## A0A287JG07 – Plasma membrane ATPase, Hordeum vulgare

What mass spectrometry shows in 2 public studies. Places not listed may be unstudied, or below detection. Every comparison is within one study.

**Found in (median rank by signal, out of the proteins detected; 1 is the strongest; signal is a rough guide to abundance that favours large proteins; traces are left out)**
root; no. 94 of 1900 (1 study)
shoot; no. 140 of 1800 (1 study)
root tip; no. 550 of 3900 (1 study)

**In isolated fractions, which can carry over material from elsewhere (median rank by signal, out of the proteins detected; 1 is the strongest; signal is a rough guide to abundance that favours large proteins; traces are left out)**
root tip, chromosome-depleted fraction; no. 530 of 4200 (1 study)
root tip, chromosomes; no. 480 of 3400 (1 study)